## Endonuclease domain-containing 1 protein (ENDOD1) in Homo sapiens (entries 1 to 280 of 840)

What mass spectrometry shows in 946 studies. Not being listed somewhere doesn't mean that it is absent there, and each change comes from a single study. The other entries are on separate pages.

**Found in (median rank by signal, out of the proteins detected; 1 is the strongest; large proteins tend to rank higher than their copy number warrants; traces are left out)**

- blood  no. 110 of 3400 (1 study)
- infected red blood cells (Plasmodium falciparum with Homo sapiens)  no. 200 of 1900 (1 study)
- platelets  no. 330 of 3100 (7 studies, 150 to 690)
- urine  no. 180 of 900 (13 studies, middle half 140 to 240)
- skin mast cells  no. 330 of 2900 (1 study)
- occipital artery  no. 400 of 4200 (1 study)
- temporal artery  no. 410 of 4200 (1 study)
- skin epidermis  no. 100 of 240 (1 study)
- placenta barrier model  no. 560 of 7000 (1 study)
- organotypic epidermis  no. 560 of 6700 (1 study)
- craniopharyngioma  no. 460 of 3600 (1 study)
- cerebral thrombus  no. 180 of 530 (1 study)
- adipose tissue mast cells  no. 420 of 3000 (1 study)
- bile duct  no. 560 of 4600 (1 study)
- iPSC-derived astrocytes  no. 690 of 6800 (4 studies, 570 to 920)
- brainstem  no. 590 of 4000 (1 study)
- cerebrospinal fluid  no. 250 of 720 (29 studies, middle half 200 to 320)
- colon goblet cells  no. 800 of 6800 (1 study)
- type 2 skeletal muscle fibers  no. 430 of 1900 (1 study)
- iris  no. 520 of 2800 (1 study)
- blood platelets  no. 510 of 2600 (4 studies, 320 to 1400)
- white matter  no. 520 of 2600 (5 studies, 290 to 950)
- substantia nigra  no. 590 of 3200 (4 studies, 560 to 700)
- thrombus  no. 440 of 1800 (2 studies, 250 to 620)
- LNCaP cells  no. 740 of 5000 (8 studies, middle half 640 to 1200)
- red blood cells  no. 250 of 520 (6 studies, 86 to 450)
- type 1 skeletal muscle fibers  no. 510 of 1900 (1 study)
- aortic smooth muscle cells  no. 850 of 5300 (1 study)
- iPSC-derived endothelial cells  no. 980 of 6700 (1 study)
- amnion  no. 550 of 2100 (1 study)
- epiretinal membrane  no. 410 of 1200 (1 study)
- ReN-derived astrocytes  no. 600 of 2300 (1 study)
- synovial fibroblasts  no. 970 of 6000 (1 study)
- osteoblasts  no. 1100 of 7100 (1 study)
- motor cortex  no. 700 of 3000 (1 study)
- stratum corneum  no. 750 of 3500 (1 study)
- aortic valve  no. 790 of 3800 (1 study)
- LGG275 astrocytoma cells  no. 970 of 5300 (1 study)
- glioblastoma  no. 880 of 4300 (6 studies, 380 to 2700)
- mitral valve  no. 580 of 1900 (2 studies, 420 to 740)
- trigeminal ganglion  no. 650 of 2300 (1 study)
- skin organoid epidermis  no. 1200 of 7100 (1 study)
- perirhinal cortex  no. 960 of 4900 (1 study)
- hepatic stellate cells  no. 1100 of 6400 (1 study)
- entorhinal cortex  no. 970 of 4800 (1 study)
- soleus muscle  no. 970 of 4700 (2 studies, 920 to 1000)
- premotor cortex  no. 870 of 3700 (1 study)
- skeletal muscle fibers  no. 670 of 2200 (7 studies, 360 to 1100)
- cerebral cortex  no. 1100 of 5500 (5 studies, 520 to 1600)
- thoracic aorta  no. 1200 of 6800 (1 study)
- temporal cortex  no. 1000 of 4800 (2 studies, 840 to 1200)
- myospheres  no. 720 of 2500 (1 study)
- peripheral blood AML blasts  no. 1100 of 5500 (1 study)
- muscle-tendon tissue  no. 800 of 3000 (1 study)
- parietal cortex  no. 900 of 3700 (1 study)
- lung adenocarcinoma cells  no. 1300 of 7100 (2 studies, 990 to 1600)
- NCI-H929 cells  no. 1400 of 8500 (1 study)
- skeletal muscle  no. 720 of 2200 (15 studies, middle half 620 to 790)
- sweat  no. 470 of 920 (2 studies, 460 to 480)
- spleen  no. 880 of 3200 (1 study)
- WM239A cells  no. 1300 of 7200 (1 study)
- iPSC-derived cortical neurons  no. 1100 of 4600 (1 study)
- glomeruli  no. 1000 of 3800 (2 studies, 750 to 1200)
- skeletal muscle myotubes  no. 950 of 3400 (2 studies, 720 to 1200)
- hippocampus  no. 1000 of 4100 (4 studies, 690 to 2000)
- femoral artery  no. 990 of 3600 (1 study)
- lymph node perfusate  no. 630 of 1500 (1 study)
- Hs 578T cells  no. 1300 of 5800 (1 study)
- medulloblastoma tumor  no. 1500 of 8300 (1 study)
- skin tumor  no. 1400 of 6500 (1 study)
- valve interstitial cells  no. 1500 of 7600 (1 study)
- hCMEC/D3 cells  no. 1300 of 5500 (2 studies, 1200 to 1300)
- prefrontal cortex  no. 1200 of 5000 (2 studies, 960 to 1500)
- kidney endothelial cells  no. 1600 of 8500 (1 study)
- Capan-2 cells  no. 1200 of 4900 (1 study)
- lung endothelial cells  no. 1600 of 8500 (1 study)
- N/TERT-1 keratinocytes  no. 1500 of 6900 (1 study)
- amniotic fluid cells  no. 740 of 1800 (3 studies, 680 to 1800)
- midbrain organoids  no. 1400 of 6300 (1 study)
- glioblastoma tumor  no. 1000 of 3100 (1 study)
- LS174T cells  no. 1400 of 6000 (1 study)
- NCI-H2030 cells  no. 1400 of 6200 (1 study)
- proximal tubular epithelial cells  no. 1400 of 6400 (1 study)
- astrocytes (Homo sapiens with Severe acute respiratory syndrome coronavirus 2)  no. 1400 of 5600 (1 study)
- astrocytes (Homo sapiens with Human immunodeficiency virus 1 with Severe acute respiratory syndrome coronavirus 2)  no. 1400 of 5600 (1 study)
- brain  no. 1200 of 4500 (4 studies, 590 to 1600)
- sensorimotor cortex  no. 1000 of 3200 (1 study)
- peripheral blood mononuclear cells  no. 1400 of 6100 (4 studies, 690 to 3400)
- cardiac endothelial cells  no. 1700 of 8400 (1 study)
- high-grade glioma  no. 1100 of 3500 (2 studies, 910 to 1300)
- coronary artery smooth muscle cells  no. 1100 of 3600 (2 studies, 1000 to 1300)
- frontal cortex  no. 1200 of 3700 (5 studies, 760 to 2000)
- melanoma tumor  no. 1000 of 2700 (1 study)
- liver sinusoidal endothelial cells  no. 1600 of 6800 (1 study)
- iPSC-derived neurons  no. 1600 of 6900 (3 studies, 910 to 2200)
- temporal lobe  no. 1200 of 3800 (1 study)
- carotid atherosclerotic plaque  no. 1100 of 3000 (2 studies, 830 to 1300)
- cerebellum  no. 1200 of 3700 (5 studies, 730 to 1500)
- bone marrow mesenchymal stem cells  no. 1400 of 5500 (2 studies, 750 to 2100)
- occipital cortex  no. 1200 of 3800 (1 study)
- leukocytes  no. 580 of 880 (1 study)
- SK-MEL-28 cells  no. 1600 of 7000 (2 studies, 1400 to 1900)
- olfactory bulb  no. 1100 of 3000 (2 studies, 800 to 1400)
- ABC-1 cells  no. 1100 of 3300 (1 study)
- lentoid bodies  no. 1900 of 8700 (1 study)
- LS180 cells  no. 2100 of 11000 (1 study)
- intestinal epithelial cell monolayers  no. 1500 of 5500 (1 study)
- seminal vesicle  no. 860 of 1800 (1 study)
- intestinal organoid monolayers (Homo sapiens with microbial community)  no. 1600 of 6300 (1 study)
- breast  no. 1600 of 5900 (3 studies, 1200 to 3700)
- epidermal keratinocytes  no. 1200 of 3400 (2 studies)
- skin-derived mast cells  no. 1300 of 4100 (1 study)
- kidney cortex  no. 1400 of 4600 (2 studies, 1200 to 1600)
- cholangiocytes  no. 1800 of 7500 (1 study)
- liver endothelial cells  no. 1900 of 8400 (1 study)
- kidney tubules  no. 1500 of 5000 (1 study)
- astrocytes  no. 1500 of 4800 (2 studies, 1200 to 1700)
- prostate tumor xenograft  no. 820 of 1500 (1 study)
- pancreatic tumor epithelium  no. 1200 of 3200 (1 study)
- iPSC-derived midbrain progenitor cells  no. 1700 of 6700 (1 study)
- kidney tubulointerstitium  no. 1800 of 6800 (1 study)
- KGN cells  no. 1400 of 4200 (2 studies, 970 to 1800)
- CA1 region of hippocampus  no. 1600 of 5300 (1 study)
- neuroepithelial stem cells  no. 1200 of 3200 (1 study)
- adrenal medulla  no. 1100 of 2400 (1 study)
- articular chondrocytes  no. 1800 of 7200 (1 study)
- kidney  no. 1400 of 4200 (4 studies, 1000 to 1800)
- mural thrombus  no. 900 of 1700 (1 study)
- prostate  no. 1100 of 2500 (3 studies, 760 to 1400)
- transplanted colon organoids  no. 1500 of 4700 (1 study)
- urinary bladder  no. 1500 of 4600 (1 study)
- skull bone marrow  no. 1400 of 4300 (1 study)
- epidermis  no. 1000 of 2100 (4 studies, 450 to 1300)
- olfactory mucosa  no. 1300 of 3300 (1 study)
- infrarenal aorta  no. 1100 of 2300 (1 study)
- glomerulus  no. 950 of 1800 (4 studies, 550 to 1700)
- liver metastasis  no. 1900 of 7000 (1 study)
- breast tumor  no. 1500 of 4400 (6 studies, 1200 to 4000)
- bone marrow mesenchymal stromal cells  no. 1600 of 4800 (2 studies, 1200 to 1900)
- NB1 cells  no. 2000 of 8300 (2 studies, 1300 to 2800)
- SU.86.86 cells  no. 2000 of 7900 (1 study)
- HT-1080 cells  no. 2100 of 8500 (2 studies, 1700 to 2500)
- Caco-2 cells  no. 1500 of 4500 (5 studies, 1300 to 3500)
- synovial membrane  no. 1900 of 7000 (1 study)
- carotid artery  no. 1100 of 2200 (1 study)
- enteroids  no. 1900 of 6300 (1 study)
- middle temporal gyrus  no. 1300 of 3200 (1 study)
- adrenal gland  no. 1900 of 6300 (3 studies, 1600 to 3200)
- iPSC-derived cardioids  no. 1600 of 4600 (1 study)
- small airway  no. 1200 of 2600 (1 study)
- 3D bone model  no. 1400 of 3300 (1 study)
- esophagus  no. 1600 of 4600 (4 studies, 960 to 2600)
- pancreas  no. 1900 of 6200 (3 studies, 1500 to 3800)
- MD55A3 cells  no. 2100 of 7700 (1 study)
- pancreatic stellate cells  no. 1600 of 4200 (1 study)
- skin fibroblasts  no. 1600 of 4500 (6 studies, 150 to 1900)
- metastatic pancreatic ductal adenocarcinoma tumor  no. 2000 of 7000 (1 study)
- thyroid gland  no. 1600 of 4100 (2 studies, 1400 to 1800)
- patient-derived tumoroids  no. 2000 of 6600 (1 study)
- Huh7 cells  no. 2100 of 7200 (3 studies, 1600 to 6500)
- MEL202 R625G-DEG cells  no. 2200 of 7900 (1 study)
- CHP-212 cells  no. 1100 of 1900 (1 study)
- lung  no. 1600 of 4000 (8 studies, middle half 1400 to 2400)
- colon mucosa  no. 1600 of 4200 (3 studies, 1100 to 1600)
- SW1463 cells  no. 2300 of 8600 (1 study)
- IMR-90 cells  no. 2100 of 7500 (1 study)
- AsPC-1 cells  no. 1800 of 5300 (2 studies, 1600 to 2000)
- urothelial cells (Homo sapiens with BK polyomavirus)  no. 2200 of 7500 (1 study)
- gastric tumor stroma  no. 980 of 1500 (1 study)
- urothelial cells  no. 2200 of 7500 (1 study)
- NCI-H292 cells  no. 1900 of 6000 (1 study)
- alveoli  no. 940 of 1400 (1 study)
- UPMM2 cells  no. 1400 of 3000 (1 study)
- colon  no. 1700 of 4400 (5 studies, 240 to 2500)
- VCaP cells  no. 2000 of 6300 (2 studies, 1700 to 2200)
- myocardium  no. 2000 of 6000 (1 study)
- KM12 cells  no. 2100 of 6700 (1 study)
- left atrium  no. 1800 of 5300 (1 study)
- epidermis of skin equivalent  no. 1500 of 3700 (1 study)
- epithelium overlying fibroblastic foci  no. 1300 of 2500 (1 study)
- jejunal enteroids  no. 2100 of 6700 (1 study)
- bone marrow reticulocytes  no. 1100 of 1700 (1 study)
- brain microvascular endothelial cells  no. 1800 of 5100 (4 studies, 1200 to 2000)
- Caco-2 cells (Homo sapiens with Severe acute respiratory syndrome coronavirus 2)  no. 1800 of 5100 (4 studies, 1600 to 3400)
- brain endothelial cells  no. 2400 of 8500 (1 study)
- aortic endothelial cells  no. 2000 of 6100 (2 studies, 1900 to 2100)
- appendix  no. 1200 of 2000 (1 study)
- differentiated neurons  no. 1500 of 3200 (1 study)
- left atrial appendage  no. 1200 of 2200 (1 study)
- granulosa cells  no. 1600 of 4000 (4 studies, 1300 to 1900)
- honeycomb cyst airway  no. 1500 of 3500 (1 study)
- anus  no. 1300 of 2600 (1 study)
- HEL cells  no. 1900 of 5500 (1 study)
- meninges  no. 1400 of 2800 (2 studies, 1200 to 1600)
- DLD-1 cells  no. 1900 of 5200 (6 studies, 920 to 2600)
- colon submucosa/wall  no. 1400 of 3000 (1 study)
- skin  no. 1600 of 3600 (8 studies, middle half 870 to 1700)
- OE33 cells  no. 1800 of 4600 (2 studies, 1400 to 2100)
- intrahepatic cholangiocarcinoma cell lines  no. 1400 of 2700 (1 study)
- keratinocytes  no. 1700 of 4000 (5 studies, 490 to 2000)
- OE19 cells  no. 1500 of 3200 (1 study)
- RPE1 cells  no. 1900 of 5100 (2 studies, 1700 to 2100)
- induced hepatocytes  no. 2000 of 5900 (1 study)
- epithelial cells  no. 1400 of 2900 (1 study)
- retinal pigment epithelium  no. 2300 of 7100 (1 study)
- blood outgrowth endothelial cells  no. 2400 of 8300 (1 study)
- medulloblastoma  no. 2400 of 7700 (2 studies, 1500 to 3200)
- endothelial colony forming cells  no. 2500 of 8300 (1 study)
- bronchial epithelial cells (Homo sapiens with Severe acute respiratory syndrome-related coronavirus)  no. 2000 of 5400 (1 study)
- thyroid  no. 1200 of 2100 (2 studies, 1100 to 1400)
- cancer-associated fibroblasts  no. 2200 of 6700 (2 studies, 1700 to 2800)
- medulla oblongata  no. 1500 of 2900 (1 study)
- subcutaneous adipose tissue  no. 1900 of 4800 (2 studies, 1100 to 2700)
- LNCaP AI cells  no. 2300 of 6700 (1 study)
- myotubes  no. 1700 of 3700 (2 studies, 650 to 2700)
- melanoma  no. 2400 of 7300 (3 studies, 2000 to 3000)
- induced neurons  no. 2300 of 6700 (4 studies, 1800 to 3300)
- NCI-H1568 cells  no. 2400 of 7200 (1 study)
- monocytes  no. 1500 of 3000 (1 study)
- 2-cell embryo  no. 2200 of 6100 (1 study)
- HBLAK cells  no. 1400 of 2400 (1 study)
- patient-derived glioblastoma cells  no. 1800 of 4100 (1 study)
- gastric cancer cell lines  no. 2400 of 7500 (1 study)
- cardiac microtissue  no. 1600 of 3300 (1 study)
- bone marrow stromal stem cells  no. 1700 of 3700 (1 study)
- iPSC-derived myoblasts  no. 2100 of 5700 (1 study)
- pancreatic islets  no. 2000 of 5200 (2 studies, 1800 to 2200)
- bronchial epithelial cells  no. 1900 of 4600 (2 studies, 1900 to 2000)
- semen  no. 1200 of 1800 (1 study)
- pancreatic tumor  no. 2000 of 5100 (4 studies, 1400 to 3300)
- intermediate monocytes  no. 1800 of 4100 (1 study)
- meibomian gland carcinoma cells  no. 1800 of 3800 (1 study)
- dermis  no. 1400 of 2500 (2 studies, 1200 to 1700)
- GP2d cells  no. 2300 of 6200 (1 study)
- H441 cells  no. 2500 of 7600 (3 studies, 1200 to 2700)
- jejunal enterocytes  no. 2300 of 6200 (1 study)
- prostate cancer organoids  no. 2400 of 7100 (1 study)
- paraganglioma  no. 1700 of 3500 (1 study)
- pancreatic stroma  no. 2100 of 5300 (1 study)
- head and neck squamous cell carcinoma tumor  no. 2800 of 9200 (1 study)
- HFFF-TERT fibroblasts (Homo sapiens with human cytomegalovirus)  no. 2200 of 5800 (1 study)
- CD8+ T cells  no. 1600 of 2900 (1 study)
- prostate cancer cells  no. 2700 of 8400 (2 studies, 2000 to 3300)
- brown adipocytes  no. 1600 of 3100 (1 study)
- HGEK-16 gingival keratinocytes (Homo sapiens with Aggregatibacter actinomycetemcomitans)  no. 1700 of 3300 (1 study)
- pancreatic tumor stroma  no. 1300 of 1900 (1 study)
- diffuse intrinsic pontine glioma cells  no. 1700 of 3300 (1 study)
- BEAS-2B cells  no. 1500 of 2500 (1 study)
- U251 cells  no. 2200 of 5400 (3 studies, 1200 to 3400)
- Calu-3 cells  no. 2500 of 7400 (2 studies, 2200 to 2800)
- HFF-1 cells (Homo sapiens with Human betaherpesvirus 5)  no. 2100 of 5100 (1 study)
- Calu-3 cells (Homo sapiens with Severe acute respiratory syndrome coronavirus 2)  no. 2500 of 7400 (4 studies, 2200 to 3100)
- trophoblast stem cells  no. 2100 of 5200 (2 studies, 1300 to 3000)
- interventricular septum  no. 2200 of 5400 (1 study)
- oral squamous cell carcinoma  no. 2000 of 4600 (1 study)
- BE(2)-C cells  no. 2600 of 7400 (1 study)
- HT-29 cells  no. 2600 of 7500 (5 studies, 660 to 3100)
- NUGC-4 cells  no. 1400 of 2300 (1 study)
- RD cells  no. 2600 of 7700 (2 studies, 2100 to 3100)
- pericytes  no. 2400 of 6500 (1 study)
- RT-112 cells  no. 1500 of 2600 (1 study)
- colorectal adenoma  no. 2200 of 5200 (2 studies, 1800 to 2500)
- germinal vesicle oocytes  no. 2300 of 6000 (1 study)
- dorsolateral prefrontal cortex  no. 1600 of 2800 (1 study)
- MFM223 and MDA-MB-231 cells  no. 2500 of 6900 (1 study)
- vertebra bone marrow  no. 2300 of 5400 (1 study)
- HUVEC  no. 2600 of 7500 (4 studies, 1300 to 3100)
- SW1990 cells  no. 2600 of 7000 (1 study)
- colorectal tumor  no. 2400 of 6100 (3 studies, 2200 to 2800)
- DKFZ-BT66 cells  no. 2300 of 5700 (1 study)
- ovarian carcinoma  no. 2000 of 4400 (1 study)
- HPAF-II cells  no. 1600 of 2700 (3 studies, 1300 to 1700)
- exocrine pancreas parenchyma  no. 2400 of 5900 (1 study)
- pancreatic duct-like organoids  no. 2000 of 4200 (1 study)
- dermal fibroblasts  no. 2300 of 5700 (9 studies, middle half 2100 to 2900)
- JJN-3 cells  no. 2800 of 8400 (1 study)
- Jurkat cells  no. 2500 of 6500 (13 studies, middle half 2400 to 3700)
- right atrium  no. 2200 of 5200 (2 studies, 2100 to 2300)
- placenta  no. 1600 of 2500 (1 study)
- meningioma  no. 1400 of 2100 (1 study)